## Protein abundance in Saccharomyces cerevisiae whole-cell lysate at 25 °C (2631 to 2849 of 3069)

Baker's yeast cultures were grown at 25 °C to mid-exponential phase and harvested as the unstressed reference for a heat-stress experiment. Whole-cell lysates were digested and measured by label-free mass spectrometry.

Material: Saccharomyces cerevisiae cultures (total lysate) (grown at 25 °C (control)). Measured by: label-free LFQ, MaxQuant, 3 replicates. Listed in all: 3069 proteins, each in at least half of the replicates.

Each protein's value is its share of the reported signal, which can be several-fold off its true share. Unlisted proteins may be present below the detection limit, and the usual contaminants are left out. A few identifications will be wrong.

2631. SMD3 – Small nuclear ribonucleoprotein Sm D3 — 5 ppm
2632. YNR040W – Uncharacterized protein YNR040W — 4.9 ppm
2633. BUD16 – Putative pyridoxal kinase BUD16 — 4.9 ppm
2634. CLA4 – Serine/threonine-protein kinase CLA4 — 4.9 ppm, detected in 2 of 3
2635. YOR238W – Uncharacterized protein YOR238W — 4.9 ppm, detected in 2 of 3
2636. IES4 – Ino eighty subunit 4 — 4.9 ppm, detected in 2 of 3
2637. TFB2 – General transcription and DNA repair factor IIH subunit TFB2 — 4.9 ppm, detected in 2 of 3
2638. CDC50 – Phospholipid-transporting ATPase accessory subunit CDC50 — 4.8 ppm
2639. RBK1 – Ribokinase — 4.8 ppm, detected in 2 of 3
2640. ECM22 – Sterol regulatory element-binding protein ECM22 — 4.8 ppm
2641. SNX41 – Sorting nexin-41 — 4.8 ppm
2642. YNL011C – Uncharacterized protein YNL011C — 4.8 ppm
2643. VPS28 – Vacuolar protein sorting-associated protein 28 — 4.8 ppm
2644. DIG2 – Down-regulator of invasive growth 2 — 4.8 ppm
2645. UBP8 – Ubiquitin carboxyl-terminal hydrolase 8 — 4.8 ppm
2646. MTR3 – Exosome complex component MTR3 — 4.8 ppm, detected in 2 of 3
2647. YLR001C – FAS1 domain-containing protein YLR001C — 4.8 ppm
2648. SAM35 – Sorting assembly machinery 35 kDa subunit — 4.8 ppm
2649. NCE103 – Carbonic anhydrase — 4.8 ppm
2650. MPE1 – Protein MPE1 — 4.8 ppm
2651. SEN1 – Helicase SEN1 — 4.8 ppm
2652. CTP1 – Tricarboxylate transport protein — 4.7 ppm
2653. MAD1 – Spindle assembly checkpoint component MAD1 — 4.7 ppm
2654. ICL1 – Isocitrate lyase — 4.7 ppm, detected in 2 of 3
2655. OCA4 – Protein OCA4 — 4.7 ppm
2656. DGA1 – Diacylglycerol O-acyltransferase 1 — 4.7 ppm, detected in 2 of 3
2657. FMS1 – Polyamine oxidase FMS1 — 4.7 ppm
2658. VAM7 – Vacuolar morphogenesis protein 7 — 4.7 ppm
2659. YNL115C – Uncharacterized vacuolar membrane protein YNL115C — 4.7 ppm, detected in 2 of 3
2660. SPE1 – Ornithine decarboxylase — 4.7 ppm
2661. TOF1 – Topoisomerase 1-associated factor 1 — 4.7 ppm
2662. IFH1 – Protein IFH1 — 4.7 ppm
2663. SWP82 – SWI/SNF global transcription activator complex subunit SWP82 — 4.7 ppm
2664. SKI7 – Superkiller protein 7 — 4.6 ppm
2665. POP5 – Ribonuclease P/MRP protein subunit POP5 — 4.6 ppm, detected in 2 of 3
2666. TPK1 – cAMP-dependent protein kinase type 1 — 4.6 ppm
2667. MRPS18 – Small ribosomal subunit protein uS11m — 4.6 ppm
2668. SBA1 – Co-chaperone protein SBA1 — 4.6 ppm
2669. CIP1 – Cyclin-dependent kinase inhibitor CIP1 — 4.6 ppm
2670. SMC2 – Structural maintenance of chromosomes protein 2 — 4.6 ppm
2671. GIS1 – Transcriptional activator/repressor GIS1 — 4.6 ppm
2672. RAD7 – DNA repair protein RAD7 — 4.6 ppm
2673. MAK11 – Protein MAK11 — 4.5 ppm
2674. APT2 – Adenine phosphoribosyltransferase 2 — 4.5 ppm
2675. ROD1 – Protein ROD1 — 4.5 ppm
2676. NAT3 – N-terminal acetyltransferase B complex catalytic subunit NAT3 — 4.5 ppm
2677. OCA6 – Putative tyrosine-protein phosphatase OCA6 — 4.5 ppm
2678. HRQ1 – ATP-dependent helicase HRQ1 — 4.5 ppm, detected in 2 of 3
2679. BNA6 – Nicotinate-nucleotide pyrophosphorylase [carboxylating] — 4.5 ppm
2680. CHO2 – Phosphatidylethanolamine N-methyltransferase — 4.5 ppm
2681. KSS1 – Mitogen-activated protein kinase KSS1 — 4.5 ppm
2682. BUD6 – Bud site selection protein 6 — 4.5 ppm
2683. ITC1 – Imitation switch two complex protein 1 — 4.5 ppm
2684. SLH1 – RQC trigger complex helicase SLH1 — 4.4 ppm
2685. LRE1 – Laminarase-resistance protein LRE1 — 4.4 ppm, detected in 2 of 3
2686. VPS36 – Vacuolar protein-sorting-associated protein 36 — 4.4 ppm, detected in 2 of 3
2687. RAD52 – DNA repair and recombination protein RAD52 — 4.4 ppm
2688. TMN2 – Transmembrane 9 superfamily member 2 — 4.4 ppm
2689. SHE10 – Outer spore wall assembly protein SHE10 — 4.4 ppm, detected in 2 of 3
2690. ORT1 – Mitochondrial ornithine transporter 1 — 4.4 ppm
2691. SAN1 – Protein SAN1 — 4.4 ppm
2692. SFK1 – Protein SFK1 — 4.4 ppm, detected in 2 of 3
2693. PXL1 – Paxillin-like protein 1 — 4.3 ppm
2694. AIM41 – Altered inheritance of mitochondria protein 41, mitochondrial — 4.3 ppm
2695. RRM3 – ATP-dependent DNA helicase RRM3 — 4.3 ppm, detected in 2 of 3
2696. YOR1 – Oligomycin resistance ATP-dependent permease YOR1 — 4.3 ppm
2697. PAD1 – Flavin prenyltransferase PAD1, mitochondrial — 4.3 ppm
2698. EXG2 – Glucan 1,3-beta-glucosidase 2 — 4.2 ppm
2699. EBS1 – Nonsense-mediated mRNA decay factor EBS1 — 4.2 ppm, detected in 2 of 3
2700. DHR2 – Probable ATP-dependent RNA helicase DHR2 — 4.2 ppm
2701. RCN1 – Calcipressin-like protein — 4.2 ppm
2702. YNL320W – Uncharacterized membrane protein YNL320W — 4.2 ppm, detected in 2 of 3
2703. PRK1 – Actin-regulating kinase PRK1 — 4.2 ppm
2704. DAS2 – Putative uridine kinase DAS2 — 4.1 ppm
2705. ASK1 – DASH complex subunit ASK1 — 4.1 ppm, detected in 2 of 3
2706. RPL4B – Large ribosomal subunit protein uL4B — 4.1 ppm
2707. YFH1 – Frataxin homolog, mitochondrial — 4.1 ppm
2708. YIL002W-A – Uncharacterized protein YIL002W-A — 4.1 ppm
2709. IST2 – Increased sodium tolerance protein 2 — 4.1 ppm
2710. AIM25 – Altered inheritance rate of mitochondria protein 25 — 4.1 ppm, detected in 2 of 3
2711. HIR3 – Histone transcription regulator 3 — 4.1 ppm
2712. NCR1 – NPC intracellular sterol transporter 1-related protein 1 — 4.1 ppm
2713. YPT10 – GTP-binding protein YPT10 — 4.1 ppm
2714. MSN1 – Protein MSN1 — 4.1 ppm, detected in 2 of 3
2715. MTG1 – Mitochondrial GTPase 1 — 4.1 ppm
2716. DIB1 – Spliceosomal protein DIB1 — 4 ppm
2717. YVC1 – Calcium channel YVC1 — 4 ppm
2718. ALG5 – Dolichyl-phosphate beta-glucosyltransferase — 4 ppm
2719. KEX2 – Kexin — 4 ppm
2720. YBL081W – Uncharacterized protein YBL081W — 4 ppm
2721. HPA3 – D-amino-acid N-acetyltransferase HPA3 — 4 ppm
2722. TSC3 – Serine palmitoyltransferase-regulating protein TSC3 — 4 ppm, detected in 2 of 3
2723. UME6 – Transcriptional regulatory protein UME6 — 4 ppm
2724. DRN1 – CWF19-like protein DRN1 — 3.9 ppm, detected in 2 of 3
2725. BOI1 – BEM1-interacting protein 1 — 3.9 ppm, detected in 2 of 3
2726. UTP21 – U3 small nucleolar RNA-associated protein 21 — 3.9 ppm
2727. PRP45 – Pre-mRNA-processing protein 45 — 3.9 ppm
2728. YNL050C – Uncharacterized protein YNL050C — 3.9 ppm, detected in 2 of 3
2729. SKO1 – CRE-binding bZIP protein SKO1 — 3.9 ppm
2730. RRF1 – Ribosome-recycling factor, mitochondrial — 3.9 ppm
2731. GPA2 – Guanine nucleotide-binding protein alpha-2 subunit — 3.9 ppm
2732. JIP4 – Uncharacterized protein JIP4 — 3.9 ppm
2733. STF2 – ATPase-stabilizing factor 15 kDa protein — 3.9 ppm
2734. CAF130 – Protein CAF130 — 3.9 ppm
2735. APL3 – AP-2 complex subunit alpha — 3.9 ppm
2736. CDC43 – Geranylgeranyl transferase type-1 subunit beta — 3.8 ppm
2737. HHT1 – Histone H3 — 3.8 ppm
2738. POA1 – ADP-ribose 1''-phosphate phosphatase — 3.8 ppm, detected in 2 of 3
2739. GLG2 – Glycogenin-2 — 3.8 ppm
2740. YKL023W – Uncharacterized protein YKL023W — 3.8 ppm
2741. YAP1801 – Clathrin coat assembly protein AP180A — 3.8 ppm
2742. YBR225W – Uncharacterized protein YBR225W — 3.8 ppm
2743. RTK1 – Probable serine/threonine-protein kinase RTK1 — 3.8 ppm
2744. RIC1 – Guanine nucleotide exchange factor subunit RIC1 — 3.8 ppm
2745. ASI3 – Probable ERAD-associated E3 ubiquitin-protein ligase ASI1 — 3.8 ppm
2746. FAA3 – Long-chain-fatty-acid--CoA ligase 3 — 3.8 ppm
2747. YSC83 – UPF0744 protein YSC83 — 3.8 ppm, detected in 2 of 3
2748. FRK1 – Fatty acyl-CoA synthetase and RNA processing-associated kinase 1 — 3.7 ppm
2749. UIP4 – ULP1-interacting protein 4 — 3.7 ppm
2750. VPS60 – Vacuolar protein-sorting-associated protein 60 — 3.7 ppm, detected in 2 of 3
2751. APJ1 – J domain-containing protein APJ1 — 3.7 ppm
2752. PMC1 – Calcium-transporting ATPase 2 — 3.7 ppm
2753. MLP2 – Protein MLP2 — 3.7 ppm, detected in 2 of 3
2754. PAH1 – Phosphatidic acid phosphohydrolase 1 — 3.7 ppm
2755. CWC23 – Pre-mRNA-splicing factor CWC23 — 3.7 ppm
2756. TOF2 – Topoisomerase 1-associated factor 2 — 3.7 ppm
2757. YJL070C – Inactive deaminase YJL070C — 3.6 ppm, detected in 2 of 3
2758. ALK1 – Serine/threonine-protein kinase Haspin homolog ALK1 — 3.6 ppm
2759. SKG3 – Protein SKG3 — 3.6 ppm
2760. GID8 – GID complex subunit 8 — 3.6 ppm
2761. UBC13 – Ubiquitin-conjugating enzyme E2 13 — 3.6 ppm, detected in 2 of 3
2762. RAV1 – Regulator of V-ATPase in vacuolar membrane protein 1 — 3.6 ppm, detected in 2 of 3
2763. ARL3 – ADP-ribosylation factor-like protein 3 — 3.6 ppm, detected in 2 of 3
2764. ZRT3 – Zinc-regulated transporter 3 — 3.6 ppm
2765. SLM2 – Phosphatidylinositol 4,5-bisphosphate-binding protein SLM2 — 3.6 ppm
2766. SLY41 – Uncharacterized transporter SLY41 — 3.6 ppm, detected in 2 of 3
2767. TRS85 – Trafficking protein particle complex III-specific subunit 85 — 3.6 ppm
2768. RHB1 – GTP-binding protein RHB1 — 3.6 ppm
2769. SKT5 – Chitin synthase regulator SKT5 — 3.5 ppm, detected in 2 of 3
2770. ARK1 – Actin-regulating kinase 1 — 3.5 ppm
2771. NTA1 – Protein N-terminal amidase — 3.5 ppm, detected in 2 of 3
2772. MED2 – Mediator of RNA polymerase II transcription subunit 2 — 3.5 ppm, detected in 2 of 3
2773. FRE1 – Ferric/cupric reductase transmembrane component 1 — 3.5 ppm
2774. SPC42 – Spindle pole body component SPC42 — 3.5 ppm
2775. SSF1 – Ribosome biogenesis protein SSF1 — 3.5 ppm
2776. PCL6 – PHO85 cyclin-6 — 3.5 ppm, detected in 2 of 3
2777. SET5 – Histone-lysine N-methyltransferase SET5 — 3.5 ppm, detected in 2 of 3
2778. PRP40 – Pre-mRNA-processing protein PRP40 — 3.5 ppm
2779. MED4 – Mediator of RNA polymerase II transcription subunit 4 — 3.5 ppm, detected in 2 of 3
2780. BOI2 – BEM1-interacting protein 2 — 3.4 ppm
2781. HIS6 – 1-(5-phosphoribosyl)-5-[(5-phosphoribosylamino)methylideneamino] imidazole-4-carboxamide isomerase — 3.4 ppm, detected in 2 of 3
2782. ADA2 – SAGA complex subunit ADA2 — 3.4 ppm
2783. MRX1 – MIOREX complex component 1 — 3.4 ppm
2784. TSA2 – Peroxiredoxin TSA2 — 3.4 ppm, detected in 2 of 3
2785. PAM16 – Mitochondrial import inner membrane translocase subunit TIM16 — 3.4 ppm
2786. HOS2 – Probable histone deacetylase HOS2 — 3.4 ppm
2787. CAB5 – Dephospho-CoA kinase CAB5 — 3.4 ppm, detected in 2 of 3
2788. ATE1 – Arginyl-tRNA--protein transferase 1 — 3.4 ppm, detected in 2 of 3
2789. NUP120 – Nucleoporin NUP120 — 3.4 ppm
2790. SSU72 – RNA polymerase II subunit A C-terminal domain phosphatase SSU72 — 3.4 ppm
2791. COG2 – Conserved oligomeric Golgi complex subunit 2 — 3.4 ppm, detected in 2 of 3
2792. ATM1 – Iron-sulfur clusters transporter ATM1, mitochondrial — 3.4 ppm
2793. PRP8 – Pre-mRNA-splicing factor 8 — 3.4 ppm
2794. NQM1 – Transaldolase NQM1 — 3.4 ppm
2795. MBA1 – Inner membrane mitoribosome receptor MBA1, mitochondrial — 3.4 ppm, detected in 2 of 3
2796. MUM2 – Protein MUM2 — 3.3 ppm
2797. RNH1 – Ribonuclease H — 3.3 ppm
2798. DML1 – Protein DML1 — 3.3 ppm, detected in 2 of 3
2799. YCR087C-A – UPF0743 protein YCR087C-A — 3.3 ppm
2800. MKK2 – MAP kinase kinase MKK2/SSP33 — 3.3 ppm, detected in 2 of 3
2801. SMM1 – tRNA-dihydrouridine(20) synthase [NAD(P)+] — 3.3 ppm
2802. HAA1 – Transcriptional activator HAA1 — 3.3 ppm
2803. FDO1 – Protein FDO1 — 3.3 ppm, detected in 2 of 3
2804. HXT2 – High-affinity glucose transporter HXT2 — 3.2 ppm
2805. AIF1 – Apoptosis-inducing factor 1 — 3.2 ppm
2806. GIS3 – Protein GIS3 — 3.2 ppm, detected in 2 of 3
2807. TAF12 – SAGA complex/transcription factor TFIID complex subunit TAF12 — 3.2 ppm
2808. STE13 – Dipeptidyl aminopeptidase A — 3.2 ppm, detected in 2 of 3
2809. FHL1 – Pre-rRNA-processing protein FHL1 — 3.2 ppm
2810. VHS3 – Phosphopantothenoylcysteine decarboxylase subunit VHS3 — 3.1 ppm, detected in 2 of 3
2811. MED7 – Mediator of RNA polymerase II transcription subunit 7 — 3.1 ppm, detected in 2 of 3
2812. RME1 – Zinc finger protein RME1 — 3.1 ppm
2813. TFC4 – Transcription factor tau 131 kDa subunit — 3.1 ppm
2814. YLR108C – BTB/POZ domain-containing protein YLR108C — 3.1 ppm, detected in 2 of 3
2815. CSN9 – COP9 signalosome complex subunit 9 — 3.1 ppm
2816. FAR11 – Factor arrest protein 11 — 3.1 ppm, detected in 2 of 3
2817. MKC7 – Aspartic proteinase MKC7 — 3.1 ppm
2818. YOS9 – Protein OS-9 homolog — 3.1 ppm, detected in 2 of 3
2819. BRR1 – Pre-mRNA-splicing factor BRR1 — 3.1 ppm, detected in 2 of 3
2820. SPT7 – SAGA complex subunit SPT7 — 3 ppm
2821. FAP1 – FKBP12-associated protein 1 — 3 ppm, detected in 2 of 3
2822. YLL032C – KH domain-containing protein YLL032C — 3 ppm, detected in 2 of 3
2823. BUD3 – Bud site selection protein 3 — 3 ppm
2824. KIN28 – Serine/threonine-protein kinase KIN28 — 3 ppm, detected in 2 of 3
2825. IKS1 – Probable serine/threonine-protein kinase IKS1 — 3 ppm, detected in 2 of 3
2826. MPT5 – Suppressor protein MPT5 — 3 ppm, detected in 2 of 3
2827. COX20 – Cytochrome c oxidase assembly protein COX20, mitochondrial — 3 ppm
2828. RCO1 – Transcriptional regulatory protein RCO1 — 3 ppm
2829. SPC34 – DASH complex subunit SPC34 — 2.9 ppm, detected in 2 of 3
2830. LMO1 – ELMO family protein LMO1 — 2.9 ppm, detected in 2 of 3
2831. PHA2 – Probable prephenate dehydratase — 2.9 ppm, detected in 2 of 3
2832. DBR1 – Lariat debranching enzyme — 2.9 ppm
2833. FUS3 – Mitogen-activated protein kinase FUS3 — 2.9 ppm, detected in 2 of 3
2834. GIM3 – Prefoldin subunit 4 — 2.9 ppm, detected in 2 of 3
2835. FMP27 – Protein FMP27, mitochondrial — 2.9 ppm
2836. ELO2 – Fatty acid elongase 2 — 2.9 ppm
2837. MSB1 – Morphogenesis-related protein MSB1 — 2.8 ppm
2838. PDE1 – 3',5'-cyclic-nucleotide phosphodiesterase 1 — 2.8 ppm
2839. YBR071W – Uncharacterized protein YBR071W — 2.8 ppm
2840. RRT2 – Diphthine methyltransferase — 2.8 ppm
2841. HEL2 – E3 ubiquitin-protein ligase HEL2 — 2.8 ppm
2842. RTG3 – Retrograde regulation protein 3 — 2.8 ppm
2843. GRC3 – Polynucleotide 5'-hydroxyl-kinase GRC3 — 2.8 ppm, detected in 2 of 3
2844. RAD2 – DNA repair protein RAD2 — 2.8 ppm, detected in 2 of 3
2845. GET1 – Golgi to ER traffic protein 1 — 2.8 ppm
2846. SNU66 – 66 kDa U4/U6.U5 small nuclear ribonucleoprotein component — 2.8 ppm
2847. TMT1 – Trans-aconitate 3-methyltransferase — 2.8 ppm, detected in 2 of 3
2848. POM33 – Pore membrane protein of 33 kDa — 2.8 ppm
2849. TFB4 – General transcription and DNA repair factor IIH subunit TFB4 — 2.8 ppm, detected in 2 of 3